Mus musculus Son of sevenless homolog 1 (Sos1)

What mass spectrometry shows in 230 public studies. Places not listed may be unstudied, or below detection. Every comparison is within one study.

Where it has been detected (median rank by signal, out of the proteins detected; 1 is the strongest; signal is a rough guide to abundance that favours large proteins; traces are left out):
- subcutaneous adipose tissue; #890 of 8700 (1 study)
- visceral adipose tissue; #950 of 8700 (1 study)
- calvarial osteoblasts; #800 of 4800 (1 study)
- cortical GFP-negative cells; #860 of 4700 (1 study)
- MIN6 cells; #1300 of 8300 (1 study)
- thalamus; #1400 of 8800 (1 study)
- lung fibroblasts; #1500 of 7100 (1 study)
- MH22a cells; #1400 of 6300 (1 study)
- nucleus accumbens; #1300 of 5400 (1 study)
- midbrain; #1600 of 5100 (1 study)
- small intestine; #1900 of 6000 (2 studies, 500 to 3300)
- Hepa 1-6 cells; #2300 of 7800 (1 study)
- primary neurons; #2800 of 9200 (1 study)
- spinal cord stem cell cultures; #2000 of 4900 (1 study)
- spinal cord neural stem cells; #2200 of 5400 (1 study)
- cortex; #2500 of 6700 (1 study)
- B cells; #2600 of 7200 (2 studies, 2500 to 2800)
- ML-1 cells; #2600 of 7000 (1 study)
- forebrain; #2700 of 7600 (1 study)
- glomeruli; #3100 of 9700 (1 study)
- brain; #2500 of 6000 (28 studies, middle half 1800 to 3400)
- corpus callosum; #2300 of 5100 (2 studies, 960 to 3700)
- B16-F10 cells; #2800 of 7400 (1 study)
- hypothalamus; #2600 of 6200 (6 studies, 1800 to 3600)
- podocytes; #2800 of 7400 (1 study)
- ventral tegmental area; #1900 of 3200 (1 study)
- cortical neurons (Mus musculus with West Nile virus); #2300 of 4800 (1 study)
- dorsal root ganglion; #3000 of 7900 (3 studies, 3000 to 3300)
- striatum; #2700 of 6100 (6 studies, 1400 to 4200)
- cultured hippocampal neurons; #2300 of 4400 (1 study)
- fetal liver HSPCs; #2100 of 3800 (1 study)
- Th17 cells; #2700 of 6000 (1 study)
- IMG microglial cells; #3200 of 8100 (1 study)
- hippocampus; #2600 of 5500 (18 studies, middle half 2100 to 3800)
- sciatic nerve; #2800 of 6400 (3 studies, 1500 to 3600)
- somites; #3100 of 7500 (1 study)
- lymph node T cells; #3000 of 7000 (1 study)
- cortical astrocytes; #2900 of 6500 (1 study)
- neocortex; #2600 of 5100 (1 study)
- kidney glomerulus; #3400 of 8800 (1 study)
- NSC-34 cells; #2900 of 6300 (1 study)
- Th2 cells; #3100 of 7100 (1 study)
- anterior presomitic mesoderm; #3200 of 7500 (1 study)
- cortical neurons; #2900 of 5800 (6 studies, 1400 to 3900)
- LLC cells; #2800 of 5500 (1 study)
- diaphragm; #3000 of 6100 (1 study)
- spinal cord; #2300 of 3500 (3 studies, 2100 to 2900)
- fibroblasts; #3400 of 7900 (1 study)
- prefrontal cortex; #2900 of 5600 (4 studies, 2500 to 3900)
- posterior presomitic mesoderm; #3400 of 7400 (1 study)
- embryonic fibroblasts; #3300 of 6800 (14 studies, middle half 2300 to 3900)
- hippocampal neurons; #3400 of 7300 (2 studies, 3400 to 3500)
- quadriceps muscle; #2600 of 4000 (1 study)
- spinal cord macrophages; #3700 of 8400 (1 study)
- embryo head; #3500 of 7400 (1 study)
- circle of Willis; #2600 of 4000 (1 study)
- B16 cells; #3100 of 5600 (1 study)
- mini-oocytes; #3300 of 6000 (1 study)
- liver; #3400 of 6400 (19 studies, middle half 2900 to 4100)
- CD4+ T cells; #3600 of 7100 (3 studies, 2600 to 4800)
- head; #3200 of 5800 (1 study)
- cerebellum; #3500 of 6900 (3 studies, 3100 to 4600)
- bone marrow-derived macrophages; #3800 of 8000 (2 studies, 3600 to 4000)
- spleen; #4000 of 8500 (2 studies, 3000 to 5000)
- embryonic stem cells; #3600 of 6800 (8 studies, middle half 2900 to 4000)
- heart; #3000 of 4800 (3 studies, 2000 to 4500)
- cerebral cortex; #3600 of 6700 (8 studies, middle half 2700 to 4100)
- N9 microglia; #3600 of 6300 (1 study)
- retina; #3900 of 7300 (1 study)
- kidney; #3800 of 6800 (5 studies, 3200 to 5300)
- microglia; #4000 of 7400 (3 studies, 3800 to 5200)
- bEnd.3 cells; #3400 of 5300 (2 studies, 2900 to 3800)
- embryo; #3500 of 5700 (1 study)
- C2C12 cells; #3600 of 6100 (2 studies, 3200 to 4100)
- muscle stem cells; #3900 of 6900 (1 study)
- lung adenocarcinoma cells; #3600 of 5500 (1 study)
- skin fibroblasts; #3500 of 5400 (1 study)
- E0771 cells; #3700 of 6000 (1 study)
- CD8+ T cells; #4100 of 7100 (3 studies, 3900 to 4900)
- pancreatic islets; #4500 of 8500 (2 studies, 4300 to 4600)
- spermatogonia; #4100 of 7300 (1 study)
- gastruloids; #3600 of 5500 (1 study)
- colon epithelial cells; #4300 of 7700 (1 study)
- tenocytes; #3900 of 6200 (1 study)
- testis; #4400 of 7800 (4 studies, 2100 to 5400)
- lung tumor; #3700 of 5500 (1 study)
- pancreas; #4500 of 7900 (1 study)
- NIH-3T3 cells; #4200 of 6800 (2 studies, 4100 to 4300)
- neural retina; #3700 of 5300 (1 study)
- pancreatic cancer cells; #4500 of 7100 (1 study)
- ovary; #4700 of 7900 (1 study)
- blood progenitor cells; #4900 of 8300 (1 study)
- lung; #4900 of 8000 (4 studies, 4200 to 6100)
- stomach; #4600 of 7100 (1 study)
- pluripotent stem cells; #4700 of 7000 (1 study)
- mast cells; #4600 of 6600 (1 study)
- adipose tissue; #4600 of 6500 (1 study)
- large intestine; #5000 of 7300 (1 study)
- colon; #5700 of 9400 (2 studies, 5700 to 5800)
- BV-2 cells; #5400 of 8100 (1 study)
- thoracic aorta; #5400 of 7900 (1 study)
- gonadal white adipocytes; #5300 of 7600 (1 study)
- thymus; #5500 of 8000 (1 study)

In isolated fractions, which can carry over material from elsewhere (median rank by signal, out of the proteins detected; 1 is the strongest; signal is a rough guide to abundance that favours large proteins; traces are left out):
- cerebral cortex, synaptoneurosomes; #1500 of 8600 (1 study)
- bone marrow, cytoplasm; #1500 of 7300 (1 study)
- bone marrow, membranes; #2500 of 8500 (1 study)

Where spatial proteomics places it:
- cytoplasm; liver

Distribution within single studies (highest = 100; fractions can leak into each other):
- brain 100, liver 66, kidney 55
- dorsal spinal cord 100, sciatic nerve 95, dorsal root ganglion 89, paw skin 42
- fractions of neural stem cells: cytosol 100, whole 87, nucleus 47

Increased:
- activated vs naive, in primary B cells from mouse lymph nodes: 1.6-fold (n=3)
- anti-CD40 + IL-4 (40 h) vs naive, in B cells purified from lymph nodes of adult C57BL/6 mice: 3.3-fold (n=3)
- anti-IgM (40 h) vs naive, in B cells purified from lymph nodes of adult C57BL/6 mice: 1.9-fold (n=3)
- anti-IgM + anti-CD40 (40 h) vs naive, in B cells purified from lymph nodes of adult C57BL/6 mice: 1.5-fold (n=3)
- anti-IgM + anti-CD40 + IL-4 (40 h) vs naive, in B cells purified from lymph nodes of adult C57BL/6 mice: 2-fold (n=3)
- anti-IgM + IL-4 (40 h) vs naive, in B cells purified from lymph nodes of adult C57BL/6 mice: 2.9-fold (n=3)
- LPS (10 ng/ml, 24 h) vs untreated, in bone marrow-derived macrophages differentiated in vitro with M-CSF from C57BL/6J mice: 1.9-fold (n=4)
- 48 h vs 0 h, in mouse embryonic stem cell-derived gastruloids: 1.7-fold (n=3)
- 120 h vs 0 h, in mouse embryonic stem cell-derived gastruloids: 1.6-fold (n=3)
- ethanol vs untreated, in wild-type cells, in mouse kidney medullary (KM) cells: quantified only in WT EtOH (n=3)
- 4F mini-oocytes (day 21) vs in vivo fully grown oocytes, in oocyte-like cells (mini-oocytes) induced in culture from mouse embryonic stem cells vs fully grown oocytes collected from ovaries of mice: 2.2-fold (n=3)
- 8F mini-oocytes (day 21) vs in vivo fully grown oocytes, in oocyte-like cells (mini-oocytes) induced in culture from mouse embryonic stem cells vs fully grown oocytes collected from ovaries of mice: 1.8-fold (n=3)
- CpG vs mock, in MutuDC dendritic cell line from mouse: 2.2-fold (n=3)

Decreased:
- rapamycin vs no rapamycin, both with anti-IgM + anti-CD40 + IL-4, in primary B cells from mouse lymph nodes, activated in culture: 2.8-fold (n=3)
- LPS and IL-4 (24 h) vs naive, in CD19+ B cells sorted from lymph nodes of adult C57BL/6 mice: 4.2-fold (n=3)
- day 3 vs day 0 of reprogramming, wild-type, in mouse embryonic fibroblasts and early iPSC colonies during reprogramming with Yamanaka factors: 2.6-fold (n=3)
- 72 h of epiblast-like cell induction vs untreated, in mouse embryonic stem cells (E14TG2a) differentiated towards epiblast-like cells: 1.7-fold (n=4)
- Pam3CSK4 (100 ng/mL, 6 h) vs untreated, in immortalized bone-marrow-derived macrophages from mice: 3-fold (n=3)
- extracellular Kdo2-lipid A (1 ng/mL, 24 h) vs untreated, in immortalized bone-marrow-derived macrophages from mice: 2.5-fold (n=3)
- Pam3CSK4 priming then transfected Kdo2-lipid A vs untreated, in immortalized bone-marrow-derived macrophages from mice: 3.3-fold (n=3)
- Pam3CSK4 priming then transfected lipid IVa vs untreated, in immortalized bone-marrow-derived macrophages from mice: 3.7-fold (n=3)
- IgE, IL-4 and IL-33 vs untreated, in cultured primary mouse mast cells: 1.6-fold (n=4)
- osmotic stress (sucrose 450 mosm/L, 24 h) vs control medium, both mock transfected, in mouse embryonic fibroblast (MEF) cells: quantified only in mock control (n=5)

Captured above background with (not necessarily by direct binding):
- BIN1 isoform 1-TurboID vs cytosolic TurboID proximity labeling, in streptavidin pull-downs of TurboID-biotinylated proteins from hippocampus-cortex of adult C57BL/6J mice expressing TurboID in neurons after 5 days of biotin in drinking water: 4.1-fold (n=9)
- BirA*-β-Pix proximity labelling vs BirA* control, in streptavidin pull-downs of biotinylated proteins from mouse im-PSC-C2 pancreatic fibroblasts: quantified only in β-Pix bait (n=3)
- BIN1 isoform 1-TurboID vs cytosolic TurboID proximity labeling, in streptavidin pull-downs of TurboID-biotinylated proteins from mouse N2a neuroblastoma cells stably expressing TurboID, labelled with 50 µM biotin for 30 min: 5.8-fold (n=3)
- Anxa1-Cre APEX2 pull-down vs Cre-negative control, Lrrk2 G2019S vehicle, in streptavidin pull-downs of APEX2-biotinylated proteins from the striatum of adult mice with Anxa1-Cre-targeted dopamine axons: quantified only in G2019S vehicle (n=3)
- Anxa1-Cre APEX2 pull-down vs Cre-negative control, Lrrk2 G2019S vehicle, in streptavidin pull-downs of APEX2-biotinylated proteins from the substantia nigra pars compacta of adult mice with Anxa1-Cre-targeted dopamine neurons: quantified only in G2019S vehicle (n=3)

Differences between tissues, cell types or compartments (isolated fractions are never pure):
- kidney vs brain, in Mus musculus: 2.3-fold lower (n=2)
- kidney vs brain, in Mus musculus: 1.9-fold lower (n=2)
- liver vs brain, in Mus musculus: 1.4-fold lower (n=2)
- liver vs brain, in Mus musculus: 1.5-fold lower (n=2)
- nucleus vs whole cell input, in mouse neural stem cells: 1.8-fold lower (n=4)
- nucleus vs cytosol, in mouse neural stem cells: 2.1-fold lower (n=4)

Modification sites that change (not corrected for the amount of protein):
- S1078 phosphorylation (Q62245): insulin stimulation vs no insulin, both untreated, in 3T3-L1 adipocytes differentiated in culture from fibroblasts: 1.8-fold lower (n=4)
- S1078 phosphorylation (Q62245): JAK2 V617F vs wild-type JAK2, both untreated, in mouse Ba/F3 pro-B cells expressing JAK2: 1.6-fold higher (n=4)
- S1078 phosphorylation (Q62245): ruxolitinib and EPO vs EPO alone, wild-type JAK2, in mouse Ba/F3 pro-B cells expressing JAK2: quantified only in WT EPO (n=4)
- S1078 and/or S1082 phosphorylation (Q62245): dexamethasone vs untreated, both insulin-stimulated, in mouse 3T3-L1 adipocytes differentiated in culture: 1.6-fold lower (n=4)
- S1078 and/or S1082 phosphorylation (Q62245): dexamethasone vs untreated, both unstimulated, in mouse 3T3-L1 adipocytes differentiated in culture: 2.1-fold lower (n=4)
- S1078 and/or S1082 phosphorylation (Q62245): antimycin A vs untreated, both unstimulated, in mouse 3T3-L1 adipocytes differentiated in culture: 1.6-fold lower (n=4)
- S1078 and/or S1082 phosphorylation (Q62245): hepatocyte Lkb1 knockout vs wild type, fasted, in liver of adult male fasted mice with inducible hepatocyte-specific Lkb1 deletion or Cre-negative Lkb1 flox littermate controls: 2.8-fold higher (n=4)
- S1078+S1082 phosphorylation (Q62245): TrkC D240A;D242A knock-in vs wild type, in cortex of 4-6 week-old mice: 1.4-fold lower (n=4)
- S1082 phosphorylation (Q62245): BCNU and auranofin (2 h) vs untreated, both stimulated with insulin, in 3T3-L1 adipocytes differentiated in culture from fibroblasts: 2.5-fold lower (n=4)
- S1082 phosphorylation (Q62245): ruxolitinib and EPO vs EPO alone, wild-type JAK2, in mouse Ba/F3 pro-B cells expressing JAK2: 4.5-fold lower (n=4)
- S1082 phosphorylation (Q62245): MEK inhibitor vs DMSO, in mouse Ba/F3 pro-B cells expressing JAK2 V617F: 1.8-fold lower (n=4)
- S1082 phosphorylation (Q62245): BVD-523 vs no inhibitor, Erk1 R84S, day 3, in mouse NIH3T3 cell clones stably expressing human Erk1: 4-fold lower (n=3)
- S1118 phosphorylation (Q62245): 4OHT induction of cRAF-ErT2 (2 h) vs non-induced, both with DMSO, in Erk1-knockout, Erk2-null mouse embryonic stem cells expressing analogue-sensitive Erk2 Q103A and inducible cRAF-ErT2: 5.4-fold higher (n=3)
- S1118 phosphorylation (Q62245): 1-NM-PP1 vs DMSO pretreatment, both with 4OHT induction, in Erk1-knockout, Erk2-null mouse embryonic stem cells expressing analogue-sensitive Erk2 Q103A and inducible cRAF-ErT2: 4.5-fold lower (n=3)
- S1120 phosphorylation (Q62245): BCNU and auranofin (2 h) vs untreated, both stimulated with insulin, in 3T3-L1 adipocytes differentiated in culture from fibroblasts: 1.5-fold higher (n=4)
- S1120 phosphorylation (Q62245): insulin stimulation vs no insulin, both untreated, in 3T3-L1 adipocytes differentiated in culture from fibroblasts: 3.8-fold higher (n=4)
- S1120 phosphorylation (Q62245): insulin (100 nM, 10 min) vs no insulin, in control cells, in mouse 3T3-L1 adipocytes differentiated in culture: 6.3-fold higher (n=6)
- S1120 phosphorylation (Q62245): insulin (100 nM, 10 min) vs no insulin, in dexamethasone-treated cells, in mouse 3T3-L1 adipocytes differentiated in culture: 2.7-fold higher (n=4)
- S1120 phosphorylation (Q62245): insulin (100 nM, 10 min) vs no insulin, in MPQ-treated cells, in mouse 3T3-L1 adipocytes differentiated in culture: 6.7-fold higher (n=4)
- S1120 phosphorylation (Q62245): insulin (100 nM, 10 min) vs no insulin, in antimycin A-treated cells, in mouse 3T3-L1 adipocytes differentiated in culture: 4.1-fold higher (n=4)
- S1120 phosphorylation (Q62245): TNF vs untreated, both insulin-stimulated, in mouse 3T3-L1 adipocytes differentiated in culture: 1.8-fold lower (n=4)
- S1120 phosphorylation (Q62245): JAK2 V617F vs wild-type JAK2, both untreated, in mouse Ba/F3 pro-B cells expressing JAK2: 2.4-fold higher (n=4)
- S1120 phosphorylation (Q62245): EPO vs untreated, wild-type JAK2, in mouse Ba/F3 pro-B cells expressing JAK2: 5.1-fold higher (n=4)
- S1120 phosphorylation (Q62245): ruxolitinib and EPO vs EPO alone, wild-type JAK2, in mouse Ba/F3 pro-B cells expressing JAK2: 23-fold lower (n=4)
- S1120 phosphorylation (Q62245): 6 h of epiblast-like cell induction vs untreated, in mouse embryonic stem cells (E14TG2a) differentiated towards epiblast-like cells: 6-fold lower (n=4)
- S1120 phosphorylation (Q62245): 24 h of epiblast-like cell induction vs untreated, in mouse embryonic stem cells (E14TG2a) differentiated towards epiblast-like cells: 8.1-fold lower (n=4)
- S1120 phosphorylation (Q62245): 72 h of epiblast-like cell induction vs untreated, in mouse embryonic stem cells (E14TG2a) differentiated towards epiblast-like cells: 15-fold lower (n=4)
- S1120 phosphorylation (Q62245): 4OHT induction of cRAF-ErT2 (2 h) vs non-induced, both with DMSO, in Erk1-knockout, Erk2-null mouse embryonic stem cells expressing analogue-sensitive Erk2 Q103A and inducible cRAF-ErT2: 13-fold higher (n=3)
- S1120 phosphorylation (Q62245): 1-NM-PP1 vs DMSO pretreatment, both with 4OHT induction, in Erk1-knockout, Erk2-null mouse embryonic stem cells expressing analogue-sensitive Erk2 Q103A and inducible cRAF-ErT2: 6.7-fold lower (n=3)
- S1120 phosphorylation (Q62245): Fgfr2 lacking exon 18 overexpression vs GFP, in mouse NMuMG mammary epithelial cells stably expressing the indicated construct: 2.7-fold higher (n=4)
- S1123 phosphorylation (Q62245): insulin stimulation vs no insulin, both untreated, in 3T3-L1 adipocytes differentiated in culture from fibroblasts: 3.6-fold higher (n=4)
- S1123 phosphorylation (Q62245): insulin (100 nM, 10 min) vs no insulin, in dexamethasone-treated cells, in mouse 3T3-L1 adipocytes differentiated in culture: 4.7-fold higher (n=4)
- S1123 phosphorylation (Q62245): JAK2 V617F vs wild-type JAK2, both untreated, in mouse Ba/F3 pro-B cells expressing JAK2: quantified only in V617F untreated (n=4)
- S1123 phosphorylation (Q62245): ruxolitinib and EPO vs EPO alone, wild-type JAK2, in mouse Ba/F3 pro-B cells expressing JAK2: 23-fold lower (n=4)
- S1123 phosphorylation (Q62245): Ybx1 shRNA knockdown vs non-targeting shRNA, in mouse Ba/F3 pro-B cells expressing JAK2 V617F: 1.5-fold lower (n=4)
- S1123 phosphorylation (Q62245): 6 h of epiblast-like cell induction vs untreated, in mouse embryonic stem cells (E14TG2a) differentiated towards epiblast-like cells: 5-fold lower (n=4)
- S1123 phosphorylation (Q62245): 24 h of epiblast-like cell induction vs untreated, in mouse embryonic stem cells (E14TG2a) differentiated towards epiblast-like cells: 7.5-fold lower (n=4)
- S1123 phosphorylation (Q62245): 4OHT induction of cRAF-ErT2 (2 h) vs non-induced, both with DMSO, in Erk1-knockout, Erk2-null mouse embryonic stem cells expressing analogue-sensitive Erk2 Q103A and inducible cRAF-ErT2: 6.4-fold higher (n=3)
- S1123 phosphorylation (Q62245): 1-NM-PP1 vs DMSO pretreatment, both with 4OHT induction, in Erk1-knockout, Erk2-null mouse embryonic stem cells expressing analogue-sensitive Erk2 Q103A and inducible cRAF-ErT2: 4.7-fold lower (n=3)
- S1127 phosphorylation (Q62245): chronic insulin vs untreated, both insulin-stimulated, in mouse 3T3-L1 adipocytes differentiated in culture: 11-fold lower (n=4)
- S1147 phosphorylation (Q62245): BCNU and auranofin (2 h) vs untreated, both stimulated with insulin, in 3T3-L1 adipocytes differentiated in culture from fibroblasts: 1.6-fold higher (n=4)
- S1147 phosphorylation (Q62245): Ybx1 shRNA knockdown vs non-targeting shRNA, in mouse Ba/F3 pro-B cells expressing JAK2 V617F: quantified only in shNT control (n=4)
- S1147 phosphorylation (Q62245): 4OHT induction of cRAF-ErT2 (2 h) vs non-induced, both with DMSO, in Erk1-knockout, Erk2-null mouse embryonic stem cells expressing analogue-sensitive Erk2 Q103A and inducible cRAF-ErT2: 7.4-fold higher (n=3)
- S1147 phosphorylation (Q62245): 1-NM-PP1 vs DMSO pretreatment, both with 4OHT induction, in Erk1-knockout, Erk2-null mouse embryonic stem cells expressing analogue-sensitive Erk2 Q103A and inducible cRAF-ErT2: 8.2-fold lower (n=3)
- S1147 phosphorylation (Q62245): pilocarpine-induced status epilepticus vs mock treatment, both 4 h after, diazepam given to both, in hippocampus of adult male C57BL/6N mice: 1.4-fold higher (n=4)
- S1147 phosphorylation (Q62245): pilocarpine-induced status epilepticus vs mock treatment, both 24 h after, diazepam given to both, in hippocampus of adult male C57BL/6N mice: 1.4-fold higher (n=4)
- S1147 phosphorylation (Q62245): 32 °C vs 37 °C, both in 350 mOsm/l medium, in quiescent primary lung fibroblasts from mice, grown to confluence in culture: 2.5-fold lower (n=2)
- S1152 phosphorylation (Q62245): BCNU and auranofin (2 h) vs untreated, both stimulated with insulin, in 3T3-L1 adipocytes differentiated in culture from fibroblasts: 1.7-fold higher (n=4)
- S1152 phosphorylation (Q62245): 4OHT induction of cRAF-ErT2 (2 h) vs non-induced, both with DMSO, in Erk1-knockout, Erk2-null mouse embryonic stem cells expressing analogue-sensitive Erk2 Q103A and inducible cRAF-ErT2: 2.4-fold higher (n=3)
- S1152 phosphorylation (Q62245): 1-NM-PP1 vs DMSO pretreatment, both with 4OHT induction, in Erk1-knockout, Erk2-null mouse embryonic stem cells expressing analogue-sensitive Erk2 Q103A and inducible cRAF-ErT2: 1.7-fold lower (n=3)
- S1153 phosphorylation (Q62245): Ybx1 shRNA knockdown vs non-targeting shRNA, in mouse Ba/F3 pro-B cells expressing JAK2 V617F: 2.3-fold lower (n=4)
- S1153 phosphorylation (Q62245): 4OHT induction of cRAF-ErT2 (2 h) vs non-induced, both with DMSO, in Erk1-knockout, Erk2-null mouse embryonic stem cells expressing analogue-sensitive Erk2 Q103A and inducible cRAF-ErT2: 6.2-fold higher (n=3)
- S1153 phosphorylation (Q62245): 1-NM-PP1 vs DMSO pretreatment, both with 4OHT induction, in Erk1-knockout, Erk2-null mouse embryonic stem cells expressing analogue-sensitive Erk2 Q103A and inducible cRAF-ErT2: 5.3-fold lower (n=3)
- S1164 phosphorylation (Q62245): Fgfr2 lacking exon 18 overexpression vs GFP, in mouse NMuMG mammary epithelial cells stably expressing the indicated construct: 1.6-fold higher (n=4)
- S1196 phosphorylation (Q62245): 32 °C vs 37 °C, both in 350 mOsm/l medium, in quiescent primary lung fibroblasts from mice, grown to confluence in culture: 1.7-fold higher (n=2)
- S1213 phosphorylation (Q62245): insulin (100 nM, 10 min) vs no insulin, in control cells, in mouse 3T3-L1 adipocytes differentiated in culture: quantified only in control insulin (n=6)
- S1213 phosphorylation (Q62245): insulin (100 nM, 10 min) vs no insulin, in dexamethasone-treated cells, in mouse 3T3-L1 adipocytes differentiated in culture: quantified only in dex insulin (n=4)
- S1213 phosphorylation (Q62245): insulin (100 nM, 10 min) vs no insulin, in MPQ-treated cells, in mouse 3T3-L1 adipocytes differentiated in culture: quantified only in MPQ insulin (n=4)
- S1213 phosphorylation (Q62245): dexamethasone vs untreated, both insulin-stimulated, in mouse 3T3-L1 adipocytes differentiated in culture: 2.3-fold lower (n=4); this study has 2 more such comparisons
- S1213 phosphorylation (Q62245): Ybx1 shRNA knockdown vs non-targeting shRNA, in mouse Ba/F3 pro-B cells expressing JAK2 V617F: 2.8-fold lower (n=4)
- S1215 phosphorylation (Q62245): insulin (100 nM, 10 min) vs no insulin, in control cells, in mouse 3T3-L1 adipocytes differentiated in culture: 22-fold higher (n=6)
- S1215 phosphorylation (Q62245): chronic insulin vs untreated, both insulin-stimulated, in mouse 3T3-L1 adipocytes differentiated in culture: 3.9-fold lower (n=4)
- S1215 phosphorylation (Q62245): dexamethasone vs untreated, both insulin-stimulated, in mouse 3T3-L1 adipocytes differentiated in culture: 1.7-fold lower (n=4)
- S1215 phosphorylation (Q62245): TNF vs untreated, both insulin-stimulated, in mouse 3T3-L1 adipocytes differentiated in culture: 1.6-fold lower (n=4)
- S1215 phosphorylation (Q62245): antimycin A vs untreated, both insulin-stimulated, in mouse 3T3-L1 adipocytes differentiated in culture: 2.2-fold lower (n=4)
- S1215 phosphorylation (Q62245): 30 min of epiblast-like cell induction vs untreated, in mouse embryonic stem cells (E14TG2a) differentiated towards epiblast-like cells: quantified only in 30 min (n=4)
- S1251 phosphorylation (Q62245): insulin stimulation vs no insulin, both untreated, in 3T3-L1 adipocytes differentiated in culture from fibroblasts: 2.1-fold higher (n=4)
- S1251 phosphorylation (Q62245): JAK2 V617F vs wild-type JAK2, both untreated, in mouse Ba/F3 pro-B cells expressing JAK2: 3.8-fold higher (n=4)
- S1251 phosphorylation (Q62245): quizartinib (24 h) vs untreated, in mouse Ba/F3 cells expressing FLT3-ITD with the insertion in the tyrosine kinase domain: 3.2-fold lower (n=4)
- S1251 phosphorylation (Q62245): 72 h of epiblast-like cell induction vs untreated, in mouse embryonic stem cells (E14TG2a) differentiated towards epiblast-like cells: 6.7-fold lower (n=4)
- T1208 phosphorylation (Q62245): insulin (100 nM, 10 min) vs no insulin, in control cells, in mouse 3T3-L1 adipocytes differentiated in culture: quantified only in control insulin (n=6)
- T1208 phosphorylation (Q62245): insulin (100 nM, 10 min) vs no insulin, in dexamethasone-treated cells, in mouse 3T3-L1 adipocytes differentiated in culture: quantified only in dex insulin (n=4)
- T1208 phosphorylation (Q62245): insulin (100 nM, 10 min) vs no insulin, in MPQ-treated cells, in mouse 3T3-L1 adipocytes differentiated in culture: quantified only in MPQ insulin (n=4)
- T1208 phosphorylation (Q62245): dexamethasone vs untreated, both insulin-stimulated, in mouse 3T3-L1 adipocytes differentiated in culture: 1.9-fold lower (n=4); this study has 2 more such comparisons
- T1208 phosphorylation (Q62245): JAK2 V617F vs wild-type JAK2, both untreated, in mouse Ba/F3 pro-B cells expressing JAK2: quantified only in V617F untreated (n=4)
- T1208 phosphorylation (Q62245): 30 min of epiblast-like cell induction vs untreated, in mouse embryonic stem cells (E14TG2a) differentiated towards epiblast-like cells: quantified only in 30 min (n=4)
- T1249 phosphorylation (Q62245): JAK2 V617F vs wild-type JAK2, both untreated, in mouse Ba/F3 pro-B cells expressing JAK2: 3-fold higher (n=4)
- T1249 phosphorylation (Q62245): quizartinib (24 h) vs untreated, in mouse Ba/F3 cells expressing FLT3-ITD with the insertion in the juxtamembrane domain: 2.3-fold lower (n=4)
- T1249 phosphorylation (Q62245): 72 h of epiblast-like cell induction vs untreated, in mouse embryonic stem cells (E14TG2a) differentiated towards epiblast-like cells: 4.4-fold lower (n=4)
- T1249 and/or S1251 phosphorylation (Q62245): insulin (100 nM, 10 min) vs no insulin, in control cells, in mouse 3T3-L1 adipocytes differentiated in culture: 5.7-fold higher (n=6)
- T1249 and/or S1251 phosphorylation (Q62245): insulin (100 nM, 10 min) vs no insulin, in TNF-treated cells, in mouse 3T3-L1 adipocytes differentiated in culture: 4.5-fold higher (n=4)
- T1249 and/or S1251 phosphorylation (Q62245): insulin (100 nM, 10 min) vs no insulin, in MPQ-treated cells, in mouse 3T3-L1 adipocytes differentiated in culture: 6.8-fold higher (n=4)
- T1249 and/or S1251 phosphorylation (Q62245): insulin (100 nM, 10 min) vs no insulin, in antimycin A-treated cells, in mouse 3T3-L1 adipocytes differentiated in culture: 8.9-fold higher (n=4); this study has 2 more such comparisons